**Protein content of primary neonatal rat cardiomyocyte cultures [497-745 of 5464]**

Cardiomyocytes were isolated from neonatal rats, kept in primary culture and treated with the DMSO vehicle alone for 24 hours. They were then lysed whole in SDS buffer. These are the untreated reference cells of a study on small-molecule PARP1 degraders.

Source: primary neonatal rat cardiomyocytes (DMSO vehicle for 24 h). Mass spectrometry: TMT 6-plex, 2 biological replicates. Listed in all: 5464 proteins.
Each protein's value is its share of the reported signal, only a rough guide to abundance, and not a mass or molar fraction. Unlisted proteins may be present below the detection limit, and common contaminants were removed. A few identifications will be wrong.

| gene | protein | abundance (ppm) |
| --- | --- | --- |
| Pdhx | Ac1164 | 450 |
| Speg | Striated muscle-specific serine/threonine-protein kinase | 450 |
| Hadh | Hydroxyacyl-coenzyme A dehydrogenase, mitochondrial | 450 |
| Dhx15 | D3ZD97_RAT DEAH (Asp-Glu-Ala-His) box polypeptide 15 (Predicted), isoform CRA_b | 450 |
| Myof | D4ACN7_RAT Protein Myof | 450 |
| Pdlim3 | PDZ and LIM domain protein 3 | 450 |
| Snrnp200 | U5 small nuclear ribonucleoprotein 200 kDa helicase | 440 |
| Samm50 | Sorting and assembly machinery component 50 homolog | 440 |
| Stat1 | F1M9D6_RAT Signal transducer and activator of transcription | 440 |
| Ak3 | Q6P2A5_RAT Adenylate kinase 3 | 440 |
| Akap13 | A-kinase anchor protein 13 | 440 |
| Itga1 | Integrin alpha-1 | 440 |
| Sacs | D4A1D3_RAT Protein Sacs | 440 |
| Rps11 | Small ribosomal subunit protein uS17 | 440 |
| Psmd11 | 26S proteasome non-ATPase regulatory subunit 11 | 440 |
| Lmcd1 | Q6AYF2_RAT LIM and cysteine-rich domains 1 | 440 |
| Psma6 | Proteasome subunit alpha type-6 | 440 |
| Nomo1 | D3ZSA9_RAT Protein Nomo1 | 440 |
| Acly | G3V888_RAT ATP citrate lyase, isoform CRA_a | 440 |
| Psmd3 | Q5U2S7_RAT Proteasome (Prosome, macropain) 26S subunit, non-ATPase, 3 | 440 |
| Rab11b | Ras-related protein Rab-11B | 430 |
| Csrp1 | Cysteine and glycine-rich protein 1 | 430 |
| Fam120a | D4AB03_RAT Protein Fam120a | 430 |
| Ctnnb1 | Catenin beta-1 | 430 |
| Psmc6 | G3V6W6_RAT Protein Psmc6 | 430 |
| Eci2 | Enoyl-CoA delta isomerase 2 | 430 |
| Aldh7a1 | Alpha-aminoadipic semialdehyde dehydrogenase | 430 |
| H4c2 | Histone H4 | 430 |
| Lama2 | F1M614_RAT Protein Lama2 | 430 |
| Vat1 | Synaptic vesicle membrane protein VAT-1 homolog | 430 |
| Slk | STE20-like serine/threonine-protein kinase | 430 |
| Rpl23a | Large ribosomal subunit protein uL23 | 430 |
| Caprin1 | Caprin-1 | 430 |
| Nars | F1LPV0_RAT Protein Nars | 430 |
| Psma1 | Proteasome subunit alpha type-1 | 430 |
| Bdh1 | D-beta-hydroxybutyrate dehydrogenase, mitochondrial | 430 |
| Eno3 | Beta-enolase | 430 |
| Khsrp | Far upstream element-binding protein 2 | 430 |
| Rai14 | Ankycorbin | 430 |
| Hprt1 | Hypoxanthine-guanine phosphoribosyltransferase | 430 |
| Fkbp9 | Peptidyl-prolyl cis-trans isomerase FKBP9 | 420 |
| H1-4 | Histone H1.4 | 420 |
| Cdc37 | Hsp90 co-chaperone Cdc37 | 420 |
| Atad3a | ATPase family AAA domain-containing protein 3A | 420 |
| Ywhaq | 14-3-3 protein theta | 420 |
| Rpl10a | Large ribosomal subunit protein uL1 | 420 |
| Calu | G3V6S3_RAT Calumenin | 420 |
| Slc25a12 | Electrogenic aspartate/glutamate antiporter SLC25A12, mitochondrial | 420 |
| Cast | Calpastatin | 420 |
| Rps10 | Small ribosomal subunit protein eS10 | 420 |
| Hnrnpf | Heterogeneous nuclear ribonucleoprotein F | 420 |
| Prkaca | cAMP-dependent protein kinase catalytic subunit alpha | 420 |
| Gnao1 | Guanine nucleotide-binding protein G(o) subunit alpha | 420 |
| Txnrd1 | Thioredoxin reductase 1, cytoplasmic | 420 |
| Pfkl | ATP-dependent 6-phosphofructokinase, liver type | 420 |
| Ywhah | 14-3-3 protein eta | 420 |
| Rdx | E9PT65_RAT Protein Rdx | 420 |
| Ppp1r12b | D3ZIC4_RAT Protein Ppp1r12b | 420 |
| Dsg2 | F1LYX9_RAT Protein Dsg2 | 420 |
| Ptges3 | Prostaglandin E synthase 3 | 420 |
| Rock1 | Rho-associated protein kinase 1 | 420 |
| Cndp2 | Cytosolic non-specific dipeptidase | 420 |
| Ilf3 | Interleukin enhancer-binding factor 3 | 420 |
| Tardbp | I6L9G6_RAT Protein Tardbp | 410 |
| Sod1 | Superoxide dismutase [Cu-Zn] | 410 |
| Psmd12 | Q5XIC6_RAT Proteasome (Prosome, macropain) 26S subunit, non-ATPase, 12 | 410 |
| Prkar2a | cAMP-dependent protein kinase type II-alpha regulatory subunit | 410 |
| Ppp2ca | Serine/threonine-protein phosphatase 2A catalytic subunit alpha isoform | 410 |
| Hp1bp3 | Heterochromatin protein 1-binding protein 3 | 410 |
| Hars | Q4QQV4_RAT Dead end homolog 1 (Zebrafish) | 410 |
| Golgb1 | G3V6A8_RAT Golgi autoantigen, golgin subfamily b, macrogolgin 1, isoform CRA_c | 410 |
| Aprt | Adenine phosphoribosyltransferase | 410 |
| Akap1 | D4A9M6_RAT A kinase (PRKA) anchor protein 1, isoform CRA_b | 410 |
| Septin7 | Septin-7 | 410 |
| Ganab | D3ZAN3_RAT Alpha glucosidase 2 alpha neutral subunit (Predicted) | 410 |
| Dars1 | Aspartate--tRNA ligase, cytoplasmic | 410 |
| Hnrnpul2 | D4ABT8_RAT Protein Hnrnpul2 | 410 |
| Bcap31 | Q6AY58_RAT B-cell receptor-associated protein 31 | 410 |
| Klhl41 | Kelch-like protein 41 | 410 |
| Rps25 | Small ribosomal subunit protein eS25 | 410 |
| RGD1307838 | D3ZGV8_RAT Protein Prrc2c | 410 |
| Ech1 | Delta(3,5)-Delta(2,4)-dienoyl-CoA isomerase, mitochondrial | 400 |
| Lasp1 | LIM and SH3 domain protein 1 | 400 |
| Arpc2 | Actin-related protein 2/3 complex subunit 2 | 400 |
| Psma3 | Proteasome subunit alpha type-3 | 400 |
| Etf1 | Eukaryotic peptide chain release factor subunit 1 | 400 |
| Suclg1 | Succinate--CoA ligase [ADP/GDP-forming] subunit alpha, mitochondrial | 400 |
| Nmt1 | Glycylpeptide N-tetradecanoyltransferase 1 | 400 |
| Pygl | Glycogen phosphorylase, liver form | 400 |
| Numa1 | F1LW91_RAT Protein Numa1 | 400 |
| Fxr1 | RNA-binding protein FXR1 | 390 |
| Txnl1 | Thioredoxin-like protein 1 | 390 |
| Nit2 | Omega-amidase NIT2 | 390 |
| Psmb7 | Proteasome subunit beta type-7 | 390 |
| Zyx | D4A7U1_RAT Protein Zyx | 390 |
| Coro1c | G3V624_RAT Coronin | 390 |
| Eif5a | Eukaryotic translation initiation factor 5A-1 | 390 |
| Fubp1 | Far upstream element-binding protein 1 | 390 |
| Atxn2l | B3DMA1_RAT Atxn2l protein | 390 |
| Txn | Thioredoxin | 390 |
| Ran | GTP-binding nuclear protein Ran | 390 |
| Upf1 | F1LY19_RAT Protein Upf1 | 390 |
| Ddx19b | F7DP80_RAT Protein Ddx19a | 390 |
| AI314180 | F1M446_RAT Protein AI314180 | 390 |
| Psma7 | Proteasome subunit alpha type-7 | 390 |
| Sf3b2 | D3ZMS1_RAT Protein Sf3b2 | 380 |
| Idh1 | Isocitrate dehydrogenase [NADP] cytoplasmic | 380 |
| Acsf2 | Medium-chain acyl-CoA ligase ACSF2, mitochondrial | 380 |
| Eif4b | Q5RKG9_RAT Eukaryotic translation initiation factor 4B | 380 |
| Atp5pd | ATP synthase peripheral stalk subunit d, mitochondrial | 380 |
| Dnpep | Q4V8H5_RAT Aspartyl aminopeptidase | 380 |
| Rpl23 | Large ribosomal subunit protein uL14 | 380 |
| Lrrfip1 | Leucine-rich repeat flightless-interacting protein 1 | 380 |
| Syncrip | Heterogeneous nuclear ribonucleoprotein Q | 380 |
| Vps35 | G3V8A5_RAT Vacuolar protein sorting-associated protein 35 | 380 |
| Lrrc59 | Leucine-rich repeat-containing protein 59 | 380 |
| Plin3 | M0RA08_RAT Perilipin | 380 |
| H1-5 | Histone H1.5 | 380 |
| Farsb | Q68FT7_RAT Phenylalanyl-tRNA synthetase, beta subunit | 380 |
| Clpx | ATP-dependent clpX-like chaperone, mitochondrial | 380 |
| Sf3b3 | E9PT66_RAT Protein Sf3b3 | 380 |
| Psmd4 | O88321_RAT Antisecretory factor | 380 |
| Vwa5a | von Willebrand factor A domain-containing protein 5A | 380 |
| Plbd1 | Phospholipase B-like 1 | 380 |
| Psme1 | Q6P9V7_RAT Proteasome (Prosome, macropain) activator subunit 1 | 370 |
| Sod2 | Superoxide dismutase [Mn], mitochondrial | 370 |
| Dnaja2 | DnaJ homolog subfamily A member 2 | 370 |
| Cdh2 | Cadherin-2 | 370 |
| Abce1 | D3ZD23_RAT ATP-binding cassette, sub-family E (OABP), member 1 | 370 |
| Palld | F1M4W3_RAT Palladin | 370 |
| Pcbp3 | Q6AY48_RAT Poly(RC) binding protein 3 | 370 |
| Mcam | Cell surface glycoprotein MUC18 | 370 |
| Mars | D3Z941_RAT Protein Mars | 370 |
| Pc | Pyruvate carboxylase, mitochondrial | 370 |
| Wbp2 | G3V721_RAT WW domain binding protein 2, isoform CRA_b | 370 |
| Dlst | G3V6P2_RAT Dihydrolipoamide S-succinyltransferase (E2 component of 2-oxo-glutarate complex), isoform CRA_a | 370 |
| Lamb3 | F1LPI5_RAT Laminin, beta 3, isoform CRA_a | 370 |
| Ndufv2 | NADH dehydrogenase [ubiquinone] flavoprotein 2, mitochondrial | 370 |
| Dctn2 | Dynactin subunit 2 | 360 |
| Psmc4 | 26S proteasome regulatory subunit 6B | 360 |
| Trim28 | Transcription intermediary factor 1-beta | 360 |
| Tubb5 | Tubulin beta-5 chain | 360 |
| Psmb5 | G3V7Q6_RAT Proteasome subunit beta type | 360 |
| Aimp1 | Q4G079_RAT Protein Aimp1 | 360 |
| Ctsb | Q6IN22_RAT Cathepsin B | 360 |
| Ptms | Parathymosin | 360 |
| Fkbp3 | G3V6L9_RAT Peptidyl-prolyl cis-trans isomerase | 360 |
| Pitpna | Phosphatidylinositol transfer protein alpha isoform | 360 |
| Safb | M0RBF0_RAT Scaffold attachment factor B1 | 360 |
| Ppp2r2a | Serine/threonine-protein phosphatase 2A 55 kDa regulatory subunit B alpha isoform | 360 |
| Abcf1 | ATP-binding cassette sub-family F member 1 | 360 |
| Septin11 | Septin-11 | 360 |
| Dnajb4 | Q5XIP0_RAT DnaJ (Hsp40) homolog, subfamily B, member 4 | 360 |
| Spag9 | E9PSJ4_RAT Protein Spag9 | 360 |
| Pmpca | Mitochondrial-processing peptidase subunit alpha | 360 |
| Ugp2 | Q4V8I9_RAT Protein Ugp2 | 360 |
| Rpl13a | Large ribosomal subunit protein uL13 | 360 |
| Usp9x | D3ZC84_RAT Ubiquitin carboxyl-terminal hydrolase | 360 |
| Nes | G3V8F8_RAT Nestin | 360 |
| Gss | Glutathione synthetase | 360 |
| Pmm2 | B5DF46_RAT Phosphomannomutase 2 | 360 |
| Mccc2 | Methylcrotonoyl-CoA carboxylase beta chain, mitochondrial | 360 |
| Ap2m1 | AP-2 complex subunit mu | 360 |
| Cltb | Clathrin light chain B | 360 |
| Hnrnph1 | Heterogeneous nuclear ribonucleoprotein H | 360 |
| Map2k1 | Dual specificity mitogen-activated protein kinase kinase 1 | 360 |
| Lman2 | B0BNG3_RAT Lman2 protein | 350 |
| Myzap | Myocardial zonula adherens protein | 350 |
| Anxa3 | Annexin A3 | 350 |
| Pccb | Q68FZ8_RAT Propionyl coenzyme A carboxylase, beta polypeptide | 350 |
| Prdx6 | Peroxiredoxin-6 | 350 |
| Nt5c2 | Cytosolic purine 5'-nucleotidase | 350 |
| Smc3 | D4A1B9_RAT Chondroitin sulfate proteoglycan 6, isoform CRA_b | 350 |
| Ap3b1 | D3ZIF5_RAT Adaptor-related protein complex 3, beta 1 subunit (Predicted), isoform CRA_b | 350 |
| Nsfl1c | NSFL1 cofactor p47 | 350 |
| Ablim1 | F1LWK7_RAT Protein Ablim1 | 350 |
| Cfl2 | M0RC65_RAT Cofilin 2, muscle (Predicted), isoform CRA_b | 350 |
| Tpt1 | Translationally-controlled tumor protein | 350 |
| Ubap2l | E9PTR4_RAT Protein Ubap2l | 350 |
| Rcn1 | D3ZUB0_RAT Protein Rcn1 | 350 |
| Rpl26 | G3V6I9_RAT 60S ribosomal protein L26 | 350 |
| Txndc5 | D3ZZC1_RAT Protein Txndc5 | 350 |
| G3bp1 | D3ZYS7_RAT Protein G3bp1 | 350 |
| Gls | Glutaminase kidney isoform, mitochondrial | 350 |
| Cops2 | COP9 signalosome complex subunit 2 | 350 |
| Sec23a | B5DFC3_RAT Protein Sec23a | 350 |
| Phgdh | D-3-phosphoglycerate dehydrogenase | 350 |
| Thrap3 | Thyroid hormone receptor-associated protein 3 | 350 |
| Lrrc47 | F1LT49_RAT Protein Lrrc47 | 350 |
| Ankrd1 | Ankyrin repeat domain-containing protein 1 | 340 |
| Ndrg2 | Protein NDRG2 | 340 |
| Thop1 | Thimet oligopeptidase | 340 |
| Myh14 | F1LNF0_RAT Protein Myh14 | 340 |
| Thbs1 | M0R979_RAT Protein Thbs1 | 340 |
| Tmod1 | Q6IMZ5_RAT Tropomodulin 1 | 340 |
| Uchl1 | Ubiquitin carboxyl-terminal hydrolase isozyme L1 | 340 |
| Clu | Clusterin | 340 |
| Tubb3 | Tubulin beta-3 chain | 340 |
| Park7 | Parkinson disease protein 7 homolog | 340 |
| Igf2bp1 | Insulin-like growth factor 2 mRNA-binding protein 1 | 340 |
| Ppa1 | F7EPH4_RAT Protein Ppa1 | 340 |
| Eif5 | Eukaryotic translation initiation factor 5 | 340 |
| Usp14 | Q5U2N2_RAT Ubiquitin carboxyl-terminal hydrolase | 340 |
| Bzw1 | eIF5-mimic protein 2 | 340 |
| Aldh5a1 | Succinate-semialdehyde dehydrogenase, mitochondrial | 340 |
| Eif4g3 | D4A554_RAT Eukaryotic translation initiation factor 4 gamma, 3 (Predicted), isoform CRA_a | 340 |
| Cstb | Cystatin-B | 340 |
| Asns | Asparagine synthetase [glutamine-hydrolyzing] | 340 |
| Mylk3 | Myosin light chain kinase 3 | 340 |
| Hnrnpab | Q9QX80_RAT CArG-binding factor A | 340 |
| Huwe1 | F1MAP9_RAT E3 ubiquitin-protein ligase HUWE1 | 340 |
| Glod4 | Glyoxalase domain-containing protein 4 | 340 |
| Epb41l2 | D3ZM69_RAT Protein Epb4.1l2 | 340 |
| Htra1 | Serine protease HTRA1 | 340 |
| Rpn2 | Dolichyl-diphosphooligosaccharide--protein glycosyltransferase subunit 2 | 330 |
| Cbr1 | Carbonyl reductase [NADPH] 1 | 330 |
| LOC100363915 | F1LRB8_RAT S-adenosylmethionine synthase | 330 |
| Smyd1 | D4A3D2_RAT Protein Smyd1 | 330 |
| Lmnb2 | D3ZLC1_RAT Protein Lmnb2 | 330 |
| Btf3 | Q5U3Y8_RAT Basic transcription factor 3 | 330 |
| Psmd6 | Q6PCT9_RAT Proteasome (Prosome, macropain) 26S subunit, non-ATPase, 6 | 330 |
| Arf1 | ADP-ribosylation factor 1 | 330 |
| Usp47 | F1MAA1_RAT Ubiquitin carboxyl-terminal hydrolase | 330 |
| Eif4g2 | F1LN59_RAT Protein Eif4g2 | 330 |
| Slc12a7 | Solute carrier family 12 member 7 | 330 |
| Cavin2 | Caveolae-associated protein 2 | 330 |
| Ddx21 | Nucleolar RNA helicase 2 | 330 |
| Rps16 | Small ribosomal subunit protein uS9 | 330 |
| Sars1 | Serine--tRNA ligase, cytoplasmic | 330 |
| Cars | G3V9K0_RAT Cysteinyl-tRNA synthetase (Predicted), isoform CRA_b | 330 |
| Gbp2 | Guanylate-binding protein 2 | 330 |
| Mthfd1l | B2GUZ3_RAT Mthfd1l protein | 330 |
| Hist1h2bk | G3V9C7_RAT Histone H2B | 330 |
| Pam | Peptidylglycine alpha-amidating monooxygenase | 330 |
| Scp2 | F1LQ55_RAT Synaptonemal complex protein 2 | 330 |
| Nasp | Nuclear autoantigenic sperm protein | 330 |
| Idh3g | Q5XIJ3_RAT Isocitrate dehydrogenase 3 (NAD), gamma | 330 |
| Ptpn11 | Tyrosine-protein phosphatase non-receptor type 11 | 320 |
| Niban2 | Protein Niban 2 | 320 |
| Mrps22 | Q0D2L2_RAT Protein Mrps22 | 320 |
| Dnaja1 | DnaJ homolog subfamily A member 1 | 320 |
| Sh3bgr | D3ZU20_RAT Protein Sh3bgr | 320 |
| Pabpc4 | G3V9N0_RAT Pabpc4 protein | 320 |
| Raly | E9PTI6_RAT Protein Raly | 320 |
| Fkbp4 | Peptidyl-prolyl cis-trans isomerase FKBP4 | 320 |
| Smarca5 | F1LNL2_RAT Protein Smarca5 | 320 |
| Hexa | Beta-hexosaminidase subunit alpha | 320 |
| Vapa | Vesicle-associated membrane protein-associated protein A | 320 |
| Lnpep | Leucyl-cystinyl aminopeptidase | 320 |